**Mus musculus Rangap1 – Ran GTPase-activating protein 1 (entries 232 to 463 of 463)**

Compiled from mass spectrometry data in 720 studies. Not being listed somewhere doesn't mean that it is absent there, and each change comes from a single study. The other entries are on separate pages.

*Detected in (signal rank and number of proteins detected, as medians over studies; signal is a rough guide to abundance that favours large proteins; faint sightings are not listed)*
- lung  no. 1800 of 6300 (15 studies, middle half 1100 to 1900)
- renal proximal tubule cells  no. 1000 of 2000 (1 study)
- pancreas  no. 1900 of 7000 (3 studies, 1700 to 2300)
- striatum  no. 1700 of 5700 (7 studies, 900 to 2400)
- colon absorptive progenitor cells  no. 940 of 1600 (1 study)
- mesangial cells  no. 1400 of 3500 (1 study)
- bone marrow-derived dendritic cells (Mus musculus with Murine coronavirus)  no. 1200 of 2600 (1 study)
- colon  no. 1400 of 3400 (11 studies, middle half 1100 to 1500)
- cortical GFP-negative cells  no. 1500 of 3900 (2 studies, 900 to 2100)
- subcutaneous white adipose tissue  no. 1800 of 6100 (3 studies, 1800 to 2000)
- cerebral cortex  no. 1600 of 4800 (14 studies, middle half 1500 to 1900)
- gonadal white adipocytes  no. 2100 of 7600 (1 study)
- colon crypt stem cells  no. 950 of 1600 (1 study)
- 3T3-L1 adipocytes  no. 1300 of 3000 (1 study)
- liver  no. 1700 of 5100 (77 studies, middle half 1400 to 2100)
- cortex  no. 1800 of 5400 (2 studies, 1600 to 1900)
- retina  no. 1500 of 3800 (12 studies, middle half 1400 to 1600)
- cecal submucosal edema  no. 1100 of 2100 (1 study)
- brain  no. 1700 of 5100 (41 studies, middle half 1400 to 2000)
- cortico-hippocampal neurons  no. 1500 of 3800 (1 study)
- 2-cell embryo  no. 1200 of 2200 (1 study)
- late 1-cell embryo  no. 1800 of 5200 (2 studies, 1700 to 1900)
- thoracic aorta  no. 2200 of 7900 (1 study)
- colon enterocytes  no. 970 of 1500 (1 study)
- cortical thymic epithelial cells  no. 1400 of 2900 (1 study)
- cecum  no. 1600 of 4200 (1 study)
- blood myeloid cells  no. 2000 of 6000 (1 study)
- kidney  no. 1900 of 5700 (21 studies, middle half 1400 to 2200)
- C2C12 myoblasts  no. 1100 of 1700 (1 study)
- epididymal white adipose tissue  no. 2000 of 6200 (3 studies, 1400 to 2300)
- glomerulus  no. 1800 of 5100 (4 studies, 1400 to 2200)
- MII oocytes  no. 1900 of 5200 (3 studies, 1400 to 2000)
- Hoxb8-derived neutrophils  no. 1600 of 3900 (1 study)
- sublingual gland  no. 1600 of 3900 (1 study)
- skeletal muscle  no. 1600 of 3800 (9 studies, middle half 1100 to 1900)
- sciatic nerve  no. 2000 of 5500 (6 studies, 1300 to 2300)
- oocytes and preimplantation embryos  no. 1400 of 2600 (1 study)
- 1-cell embryo  no. 1300 of 2500 (1 study)
- olfactory bulb  no. 1600 of 3600 (3 studies, 840 to 1900)
- nucleus pulposus  no. 1700 of 4300 (1 study)
- hippocampus  no. 1800 of 4500 (34 studies, middle half 1500 to 2100)
- submandibular gland  no. 1700 of 3900 (1 study)
- type II pneumocytes  no. 1100 of 1600 (1 study)
- aortic arch  no. 1100 of 1700 (1 study)
- skin  no. 1400 of 2700 (3 studies, 860 to 1700)
- brainstem  no. 1900 of 5000 (2 studies, 1800 to 2000)
- osteoclasts  no. 1700 of 3400 (1 study)
- oocytes  no. 1700 of 3700 (3 studies, 740 to 1800)
- mixed forebrain culture  no. 1700 of 3300 (1 study)
- tendon  no. 1600 of 3000 (2 studies, 1400 to 1700)
- brain endothelial cells  no. 1900 of 4300 (5 studies, 1500 to 2400)
- intestinal crypts  no. 1800 of 3800 (2 studies, 880 to 2800)
- blood plasma  no. 1500 of 2400 (1 study)
- prostate  no. 1700 of 3100 (2 studies, 1600 to 1900)
- aorta  no. 2100 of 4400 (3 studies, 1600 to 2100)
- subcutaneous adipose tissue  no. 2500 of 6200 (2 studies, 2400 to 2700)
- visceral adipose tissue  no. 2600 of 6300 (2 studies, 2500 to 2600)
- gastrocnemius muscle  no. 2200 of 4700 (2 studies, 970 to 3500)
- brown adipose tissue  no. 2200 of 4700 (8 studies, middle half 1800 to 2500)
- nucleus accumbens  no. 2400 of 5400 (1 study)
- heart  no. 2300 of 4800 (15 studies, middle half 1700 to 2900)
- peripheral nerve  no. 1800 of 2900 (1 study)
- right atrium  no. 2500 of 5500 (2 studies, 2400 to 2600)
- spinal cord  no. 2000 of 3500 (3 studies, 1900 to 2000)
- adipose tissue  no. 2800 of 6500 (1 study)
- liver-recruited macrophages  no. 2300 of 4600 (1 study)
- cultured hippocampal neurons  no. 2300 of 4400 (1 study)
- sperm  no. 2400 of 4600 (2 studies, 2100 to 2700)
- left atrium  no. 2600 of 5300 (2 studies, 2500 to 2700)
- circle of Willis  no. 2300 of 4000 (1 study)
- heart left ventricle  no. 2600 of 5000 (3 studies, 1900 to 3100)
- muscle-tendon junction  no. 2100 of 3400 (1 study)
- quadriceps muscle  no. 2600 of 4700 (2 studies, 1700 to 3500)
- right ventricle  no. 2700 of 4900 (3 studies, 2400 to 3100)
- soleus muscle  no. 2800 of 4900 (4 studies, 2300 to 3300)
- left ventricle  no. 2800 of 4900 (4 studies, 2100 to 3100)
- hippocampal graft (Homo sapiens with Mus musculus)  no. 5200 of 7600 (1 study)

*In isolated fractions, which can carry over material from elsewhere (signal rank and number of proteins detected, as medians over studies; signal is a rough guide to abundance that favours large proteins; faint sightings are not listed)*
- MIN6 cells, extracellular vesicles  no. 78 of 1100 (1 study)
- brain, nucleus  no. 170 of 3100 (1 study)
- brain, pericentric heterochromatin  no. 170 of 2800 (1 study)
- C2C12 cells, nucleus  no. 260 of 5800 (1 study)
- embryonic stem cells, nuclear extract  no. 220 of 3200 (2 studies, 160 to 280)
- embryonic stem cells, nucleus  no. 250 of 4200 (3 studies, 110 to 680)
- forebrain excitatory neurons, nucleus  no. 190 of 2100 (1 study)
- retina outer nuclear layer, outer nuclear layer  no. 320 of 3200 (1 study)
- leptotene/zygotene spermatocytes, chromatin  no. 230 of 1700 (1 study)
- liver, extracellular vesicles  no. 210 of 1400 (1 study)
- Renca cells, extracellular vesicles  no. 170 of 840 (1 study)
- small intestinal epithelial cells, cytosol  no. 420 of 4900 (1 study)
- embryonic stem cells, chromatin  no. 380 of 3900 (4 studies, 170 to 1300)
- E0771 LM2 cells, plasma membrane  no. 360 of 3300 (1 study)
- pluripotent stem cells, chromatin  no. 510 of 5600 (1 study)
- epiblast stem cells, chromatin  no. 430 of 4000 (1 study)
- early differentiated embryonic stem cells, chromatin  no. 450 of 4200 (1 study)
- embryonic stem cells, cytosol  no. 410 of 3300 (1 study)
- MH-S cells, extracellular vesicles  no. 490 of 4300 (1 study)
- mesothelial cells, cytosol  no. 490 of 4200 (1 study)
- stem cells, chromatin  no. 500 of 4300 (1 study)
- hepatic stellate cells, membranes  no. 510 of 3900 (1 study)
- pachytene/diplotene/diakinesis spermatocytes, chromatin  no. 380 of 2000 (1 study)
- small intestinal epithelial cells, membranes  no. 690 of 6400 (1 study)
- MC38 cells, culture medium  no. 370 of 1800 (1 study)
- C2C12 cells, cytoplasm  no. 770 of 6900 (1 study)
- liver, nucleus  no. 490 of 2800 (1 study)
- pancreatic cancer cells, culture medium  no. 520 of 2800 (1 study)
- mesothelial cells, membranes  no. 760 of 6000 (1 study)
- hepatic stellate cells, cytosol  no. 560 of 3100 (1 study)
- T-cell blasts, exosomes  no. 600 of 3500 (1 study)
- liver, cytoplasm  no. 850 of 6600 (1 study)
- bone marrow, membranes  no. 1000 of 8500 (1 study)
- embryonic fibroblasts, cytoplasm  no. 490 of 2000 (1 study)
- bone marrow, cytoplasm  no. 950 of 7300 (1 study)
- embryonic stem cells, mitotic chromosomes  no. 650 of 3100 (1 study)
- iKras PDAC cells, RNA-bound proteins (OOPS interface)  no. 550 of 2200 (1 study)
- pancreas, soluble fraction  no. 760 of 4000 (1 study)
- 9091 pancreatic cancer cells, culture medium  no. 660 of 2700 (1 study)
- embryonic fibroblasts, chromatin gradient fraction 4  no. 550 of 1900 (1 study)
- J774 macrophages, light membranes  no. 780 of 3100 (1 study)
- SCLC cells, extracellular vesicles  no. 690 of 2300 (1 study)
- iKras PDAC cells, OOPS organic phase  no. 740 of 2600 (1 study)
- dermal microvascular endothelial cells, extracellular vesicles  no. 830 of 3300 (1 study)
- brain microvessels, microvascular fragments  no. 1400 of 9100 (1 study)
- T-cell blasts, T-cell immunological synaptosomes  no. 890 of 3300 (1 study)
- embryonic fibroblasts, membranes  no. 950 of 3700 (1 study)
- gonadal white adipocytes, culture medium  no. 1400 of 6900 (1 study)
- brain and spinal cord, myelin  no. 1200 of 4400 (1 study)
- cerebral cortex, cytosol  no. 1700 of 8200 (1 study)
- cerebral cortex, synaptoneurosomes  no. 1700 of 8600 (1 study)
- hippocampus, cytosol  no. 1700 of 7800 (1 study)
- liver, nuclear extract  no. 1700 of 6500 (1 study)
- cortical neuron soma, soma  no. 1700 of 5800 (1 study)

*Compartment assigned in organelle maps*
- nucleus  liver, RAW264.7 cells

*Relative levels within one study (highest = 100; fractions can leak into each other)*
- blastocyst 100, morula 21, 4-cell embryo 7, 8-cell embryo 6
- spleen 100, thymus 90, lung 31
- blastocyst 100, morula 58, 8-cell embryo 45, 4-cell embryo 29, down to MII oocytes 20
- brain pericentric heterochromatin 100, brain nucleus 84, liver nucleus 24, liver pericentric heterochromatin 4
- microglia 100, BV-2 cells 46, cultured microglia 33
- bone marrow 100, spleen 89, small intestine 44, liver 41, down to heart 12
- fractions of 4T1 cells: blebbisomes 100, large extracellular vesicles 95, 2800 g pellet 88, small extracellular vesicles 64, down to motile vesicles 46

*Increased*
- 8-cell embryo vs 4-cell embryo — mouse oocytes and preimplantation embryos — 1.5x (n=3)
- LPS + IL-4 stimulation vs naive — primary B cells from mouse lymph nodes, activated in culture — 2x (n=3)
- activated vs naive — primary B cells from mouse lymph nodes — 2.4x (n=3)
- LPS and IL-4 (24 h) vs naive — CD19+ B cells sorted from lymph nodes of adult C57BL/6 mice — 1.7x (n=3)
- anti-CD40 + IL-4 (40 h) vs naive — B cells purified from lymph nodes of adult C57BL/6 mice — 2x (n=3)
- anti-IgM (40 h) vs naive — B cells purified from lymph nodes of adult C57BL/6 mice — 2.5x (n=3)
- anti-IgM + anti-CD40 (40 h) vs naive — B cells purified from lymph nodes of adult C57BL/6 mice — 2.8x (n=3)
- anti-IgM + anti-CD40 + IL-4 (40 h) vs naive — B cells purified from lymph nodes of adult C57BL/6 mice — 2.8x (n=3)
- anti-IgM + IL-4 (40 h) vs naive — B cells purified from lymph nodes of adult C57BL/6 mice — 2.3x (n=3)
- blastocyst vs full-grown oocyte — blastocysts from C57BL/6J female x PWK/PhJ male mice, cultured in vitro from 8-cell embryos vs full-grown oocytes of C57BL/6J female mice — 4.8x (n=2)
- Compound 27 Elovl1 inhibitor (5 days) vs vehicle — cytoplasmic fraction of bone marrow cells from INR leukemic mice co-cultured with bone marrow endothelial cells — 1.7x (n=3)
- CD3/CD28 stimulation for 48 h vs not stimulated, Foxk1 knockout — CD8+ T cells from wild-type mice — 1.6x (n=4)
- Citrobacter rodentium infection (14 days) vs uninfected, in epithelial Dhps-deleted mice — isolated colonic epithelial cells of mice — 2.1x (n=3)
- wild-type C. rodentium-attached cells (6 dpi) vs uninfected — EpCAM+ colonic epithelial cells sorted from distal colon of C57BL/6 mice — 1.6x (n=3)
- CRM12 C. rodentium-attached cells (6 dpi) vs uninfected — EpCAM+ colonic epithelial cells sorted from distal colon of C57BL/6 mice — 1.6x (n=3)
- serum/LIF steady state vs 2iL ground state — mouse E14Tg2a embryonic stem cells — 1.5x (n=3)
- 2iL to serum/LIF for 3 days vs 2iL — mouse E14Tg2a embryonic stem cells — 1.5x (n=3)
- 48 h vs 0 h — mouse embryonic stem cell-derived gastruloids — 1.9x (n=3)
- LPS (24 h) vs untreated, in MARCKS knockout cells — immortalized mouse macrophages with CRISPR MARCKS knockout — 1.6x (n=3)
- unilateral ureteral obstruction vs sham operation — kidney of adult mice — 3.3x (n=5)
- p62 T352A knock-in vs p62 wild type, both with hepatocyte Atg7 knockout — cytoplasmic fraction of livers from 3-month-old C57BL/6 mice — 2.1x
- partial hepatectomy vs control — liver of mice — 1.9x (n=7)
- 450 mOsm/l medium vs 350 mOsm/l control, both at 37 °C — quiescent primary lung fibroblasts from mice, grown to confluence in culture — 1.3x (n=2)
- low arginine vs normal arginine medium, both with DMSO — mouse MBEC4 brain microvascular endothelial cells — 1.5x (n=3)
- low arginine vs normal arginine medium, both with GCN2iB — mouse MBEC4 brain microvascular endothelial cells — 1.7x (n=3)
- osmotic stress (sucrose 450 mosm/L, 24 h) vs control medium, both Bpgm knockdown — mouse embryonic fibroblast (MEF) cells — 1.5x (n=5)
- 8F mini-oocytes (day 21) vs in vivo fully grown oocytes — oocyte-like cells (mini-oocytes) induced in culture from mouse embryonic stem cells vs fully grown oocytes collected from ovaries of mice — 1.6x (n=3)
- 24 h activation with anti-CD3/CD28 vs resting, young mice — naive CD4+ T cells purified from spleens of mice — 1.9x (n=3)
- activated (CD11a-positive) vs control (CD11a-negative) CD4+ T cells, in wild-type mice — flow-sorted splenic CD4+ T cells from Plasmodium chabaudi-infected mice at day 6 of infection — 1.6x (n=3)
- activated (CD11a-positive) vs control (CD11a-negative) CD4+ T cells, in P2rx7 knockout mice — flow-sorted splenic CD4+ T cells from Plasmodium chabaudi-infected mice at day 6 of infection — 2x (n=3)

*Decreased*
- trametinib plus nintedanib (3 days) vs untreated — secreted proteins in concentrated culture supernatant of mouse 9091 pancreatic cancer cells — 1.7x (n=3)
- trametinib plus nintedanib (7 days) vs untreated — secreted proteins in concentrated culture supernatant of mouse 9091 pancreatic cancer cells — 1.8x (n=3)
- quizartinib (24 h) vs untreated — mouse Ba/F3 cells expressing FLT3-ITD with the insertion in the juxtamembrane domain — 1.6x (n=4)
- quizartinib (24 h) vs untreated — mouse Ba/F3 cells expressing FLT3-ITD with the insertion in the tyrosine kinase domain — 1.7x (n=4)
- midostaurin (100 nM, 24 h) vs untreated — subcellular fractions of mouse Ba/F3 cells expressing FLT3-ITD in the juxtamembrane domain — 1.6x (n=3)
- Compound 27 Elovl1 inhibitor (7 days) vs vehicle — membrane fraction of bone marrow cells from INR leukemic mice co-cultured with bone marrow endothelial cells — 1.7x (n=3)
- aged vs postnatal day 25 — brain of mice — 2.1x (n=3)
- 24 h starvation vs untreated — cultured Kras-driven mouse cancer cells (PMXS vector control line) — 1.4x (n=3)
- ZNG1 mutant vs wild type, both with Beng50 — cultured mouse cells with mutant ZNG1 vs cultured mouse cells with wild-type ZNG1 — 2x (n=4)
- dTAG-V1 (24 h) vs DMSO — ZFP143-FKBP knock-in E14 mouse embryonic stem cells — 1.7x (n=4)
- RAPIDASH eluate vs sucrose cushion pellet — ribosome-associated proteins enriched by RAPIDASH from mouse E14 embryonic stem cells vs ribosome-containing sucrose cushion pellet from mouse E14 embryonic stem cells — 1.7x (n=3)
- day 4 neutrophils vs day 0 progenitors, control cells — neutrophils differentiated from mouse Hoxb8 cells for 4 days vs mouse Hoxb8 cell-derived progenitors, before differentiation — 2.6x (n=3)
- Mycobacterium tuberculosis infection (MOI 5, 24 h) vs uninfected — J774.2 mouse macrophage cells — 1.5x (n=3)
- Slc33a1 knockout with empty vector vs Slc33a1 cDNA add-back — Slc33a1 knockout KPK mouse lung cancer cells — 1.5x (n=3)
- hepatocyte-specific Atg7 knockout vs control — cytoplasmic fraction of livers from 3-month-old C57BL/6 mice — 2.4x
- day 21 vs day 7 of osteogenic differentiation — matrix vesicles isolated from extracellular matrix of MC3T3-E1 mouse osteoblast cultures — 2.1x (n=3)
- Ndufs4 knockout vs non-targeting control — allograft tumors of mouse melanoma cells grown in C57BL/6 mice — 1.3x (n=4)
- E15.5 vs E14 — neocortex lysate of CD-1 mice — 1.7x (n=3)
- Maea conditional knockout vs wild type — sorted blood reticulocytes of mice — 1.3x (n=3)
- Ube2h conditional knockout (Vav1-Cre) vs wild type — sorted blood reticulocytes of mice — 1.5x (n=3)
- Maea conditional knockout (Vav1-Cre) vs wild type — sorted blood reticulocytes of mice — 1.5x (n=2)
- zygotene vs leptotene spermatocytes — sorted male germ cells from mouse testis — 1.6x (n=3)
- 4 weeks vs 1 week of age — spleen of C57BL/6J mice — 1.6x (n=10)

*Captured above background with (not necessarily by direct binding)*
- TBK1 pull-down vs GFP alone — affinity pull-downs from cultured mouse cells — 2.1x (n=8)
- TUBA4A pull-down vs GFP alone — affinity pull-downs from cultured mouse cells — 2.5x (n=8)
- BirA*-LSD1 pull-down vs BirA*-NLS, before retinoic acid — streptavidin pull-downs from mouse embryonic stem cells stably expressing BirA* fusion proteins — 2.1x (n=4)
- BirA*-LSD1 pull-down vs BirA*-NLS, retinoic acid for 24 h — streptavidin pull-downs from mouse embryonic stem cells stably expressing BirA* fusion proteins — 2.2x (n=4)
- TELS1-V5-GFP induced pull-down vs uninduced control pull-down — GFP-trap pull-downs from mouse embryonic stem cells carrying inducible TELS1-V5-GFP — 16x (n=2)
- KLF5 antibody pull-down vs IgG control — anti-KLF5 and control IgG immunoprecipitations from mouse E14 embryonic stem cells — 2.7x (n=3)
- BMAL1 pull-down vs IgG control, with benzonase — benzonase-treated chromatin immunoprecipitates from formaldehyde-crosslinked liver of C57BL/6N mice — 2.6x (n=4)
- HOXA5 pull-down vs IgG control — chromatin immunoprecipitates from formaldehyde-crosslinked lung of C57BL/6N mice — quantified only in HOXA5 (n=4)
- HA-mGBP2 pull-down vs empty vector pull-down, both infected with Toxoplasma gondii ME49 for 2 h — anti-HA pull-downs from IFN-γ-stimulated mGBP2-knockout mouse embryonic fibroblasts — 3.7x (n=5)
- Anxa1-Cre APEX2 pull-down vs Cre-negative control, Lrrk2 G2019S vehicle — streptavidin pull-downs of APEX2-biotinylated proteins from the striatum of adult mice with Anxa1-Cre-targeted dopamine axons — 32x (n=3)
- Anxa1-Cre APEX2 pull-down vs Cre-negative control, Lrrk2 G2019S vehicle — streptavidin pull-downs of APEX2-biotinylated proteins from the substantia nigra pars compacta of adult mice with Anxa1-Cre-targeted dopamine neurons — quantified only in G2019S vehicle (n=3)

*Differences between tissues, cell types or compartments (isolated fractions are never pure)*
- MoVes vs large EVs — extracellular vesicles from mouse 4T1 breast cancer cells — 2.4x lower (n=3)
- dorsal spinal cord vs dorsal root ganglia — Mus musculus — 1.6x lower (n=6)
- kidney vs brain — Mus musculus — 1.3x lower (n=2)
- kidney vs liver, ZT10 — Mus musculus nuclear extract — 1.6x lower (n=3)
- lung vs liver, ZT7 — Mus musculus nuclear extract — 1.8x lower (n=3)
- podocytes vs endothelial cells — Mus musculus — 1.7x lower (n=5)
- outer nuclear layer vs photoreceptor segments, in control mice — Mus musculus — 3.9x higher (n=6)
- TIS vs parental cell lysate — Mus musculus T-cell blasts — 2.2x lower (n=3)
- exosomes vs parental cell lysate — Mus musculus T-cell blasts — 3.1x lower (n=3)
- TIS vs parental cell lysate — Mus musculus T-cell blasts — 3.4x lower (n=3)
- tendon vs central muscle — soleus muscle of mice, dissected into parts — 2.6x higher (n=4)

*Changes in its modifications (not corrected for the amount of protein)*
- S405 phosphorylation (P46061): dexamethasone vs untreated, both insulin-stimulated — mouse 3T3-L1 adipocytes differentiated in culture — 1.8x higher (n=4)
- S405 phosphorylation (P46061): dexamethasone vs untreated, both unstimulated — mouse 3T3-L1 adipocytes differentiated in culture — 1.8x higher (n=4)
- S405 phosphorylation (P46061): pilocarpine-induced status epilepticus vs mock treatment, both 4 h after, diazepam given to both — hippocampus of adult male C57BL/6N mice — 1.5x higher (n=4)
- S413 phosphorylation (P46061): insulin (100 nM, 10 min) vs no insulin, in MPQ-treated cells — mouse 3T3-L1 adipocytes differentiated in culture — 3.6x higher (n=4)
- S413 phosphorylation (P46061): TNF vs untreated, both insulin-stimulated — mouse 3T3-L1 adipocytes differentiated in culture — 2.5x lower (n=4)
- S430 phosphorylation (P46061): quizartinib (24 h) vs untreated — mouse Ba/F3 cells expressing FLT3-ITD with the insertion in the juxtamembrane domain — 4.4x lower (n=4)
- S430 phosphorylation (P46061): quizartinib (24 h) vs untreated — mouse Ba/F3 cells expressing FLT3-ITD with the insertion in the tyrosine kinase domain — 3.3x lower (n=4)
- S430 phosphorylation (P46061): etoposide (0.5 µM, 4 h) vs untreated — mouse embryonic stem cells grown in SILAC medium — 2.1x lower (n=2)
- S444 phosphorylation (P46061): HBSS starvation (1 h) vs fed DMEM, in ULK1-re-expressing cells — ULK1/ULK2 double knockout mouse embryonic fibroblasts — 1.7x higher (n=5)
- S444 phosphorylation (P46061): Fgfr2 lacking exon 18 vs full-length Fgfr2 — mouse NMuMG mammary epithelial cells stably expressing the indicated construct — 1.6x higher (n=4)
- T411 phosphorylation (P46061): insulin (100 nM, 10 min) vs no insulin, in control cells — mouse 3T3-L1 adipocytes differentiated in culture — 9.7x higher (n=6)
- T411 phosphorylation (P46061): dexamethasone vs untreated, both insulin-stimulated — mouse 3T3-L1 adipocytes differentiated in culture — 2.6x higher (n=4)
- T411 phosphorylation (P46061): 4OHT induction of cRAF-ErT2 (2 h) vs non-induced, both with DMSO — Erk1-knockout, Erk2-null mouse embryonic stem cells expressing analogue-sensitive Erk2 Q103A and inducible cRAF-ErT2 — 2.5x higher (n=3)
- T411 phosphorylation (P46061): 1-NM-PP1 vs DMSO pretreatment, both with 4OHT induction — Erk1-knockout, Erk2-null mouse embryonic stem cells expressing analogue-sensitive Erk2 Q103A and inducible cRAF-ErT2 — 1.9x lower (n=3)
- T411 phosphorylation (P46061): high KCl (56 mM, 5 min) vs low KCl (5.6 mM, 5 min) — cultured hippocampal neurons from mouse embryos (DIV21) — 2x lower (n=4)
- T411 phosphorylation (P46061): day 3 vs day 1 after plating, wild-type Erk1 — mouse NIH3T3 cell clones stably expressing human Erk1 — 2.4x lower (n=3)
- T411 phosphorylation (P46061): day 3 vs day 1 after plating, Erk1 R84H — mouse NIH3T3 cell clones stably expressing human Erk1 — 3.3x lower (n=3)
- T411 phosphorylation (P46061): day 3 vs day 1 after plating, Erk1 R84S — mouse NIH3T3 cell clones stably expressing human Erk1 — 2.3x lower (n=3)